sn-2 acyl-lipid omega-3 desaturase (ferredoxin), chloroplastic (FAD7) in Arabidopsis thaliana [P46310]

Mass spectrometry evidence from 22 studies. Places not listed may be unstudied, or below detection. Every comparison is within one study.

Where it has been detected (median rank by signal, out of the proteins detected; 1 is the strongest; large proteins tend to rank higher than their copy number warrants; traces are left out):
shoot [rank 1400 of 4400 (5 studies, 1300 to 3400)]
leaf [rank 1600 of 3200 (3 studies, 1000 to 2900)]
seedling [rank 2200 of 4500 (8 studies, middle half 1900 to 2600)]
whole plant [rank 2300 of 4500 (4 studies, 1100 to 3000)]

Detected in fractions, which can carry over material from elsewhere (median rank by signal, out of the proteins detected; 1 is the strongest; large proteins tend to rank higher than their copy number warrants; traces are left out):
chloroplasts [rank 570 of 3700 (1 study)]

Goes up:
48 h phosphate resupply vs continued phosphate starvation [shoots of Arabidopsis thaliana seedlings]: 1.8-fold (n=4)

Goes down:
pNHP1 line vs wild type [leaves of 28-day-old Arabidopsis thaliana plants]: 1.6-fold (n=3)
pNHP2 line vs wild type [leaves of 28-day-old Arabidopsis thaliana plants]: 1.7-fold (n=3)
150 mM NaCl for 2 days vs untreated, in Col-0 [seedlings of Arabidopsis thaliana Col-0]: 2.7-fold (n=3)
cycloheximide (24 h) vs no cycloheximide (24 h), wild type [15-day-old Arabidopsis thaliana Col-0 seedlings grown on MS agar with 1% sucrose]: 2-fold (n=5)
lincomycin vs untreated, in Col-0 [6-day-old Arabidopsis thaliana Col-0 seedlings]: 1.9-fold (n=3)
var1-1 mutant vs wild type, under cold stress at 12 °C [whole Arabidopsis thaliana plants]: 2-fold (n=3)
carbon starvation vs control with carbon [Arabidopsis thaliana Col-0 plants]: 6.2-fold (n=4)
nitrogen starvation vs control with nitrogen [Arabidopsis thaliana Col-0 plants]: 14-fold (n=4)
carbon starvation vs control with carbon, in atg5 knockout [Arabidopsis thaliana plants]: quantified only in atg5 control (n=4)
nitrogen starvation vs control with nitrogen, in atg7 knockout [Arabidopsis thaliana plants]: quantified only in atg7 control (n=4); this study has 2 more such comparisons